**CCDC88B, Calponin-homology (CH) domain-containing protein, Gallus gallus**

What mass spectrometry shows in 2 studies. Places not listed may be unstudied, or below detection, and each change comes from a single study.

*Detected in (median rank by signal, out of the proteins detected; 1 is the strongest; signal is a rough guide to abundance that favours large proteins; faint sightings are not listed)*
  bursa of Fabricius (Gallus gallus with Reticuloendotheliosis virus) [no. 2200 of 5600 (1 study)]
  chondrogenic micromass culture [no. 3500 of 5900 (1 study)]

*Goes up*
  chondrogenic micromass cultures from chicken embryonic limb bud chondroprogenitor cells; day 15 vs day 1 of chondrogenic culture: 7.5-fold (n=3)
  chondrogenic micromass cultures from chicken embryonic limb bud chondroprogenitor cells; day 6 vs day 1 of chondrogenic culture: 1.9-fold (n=3)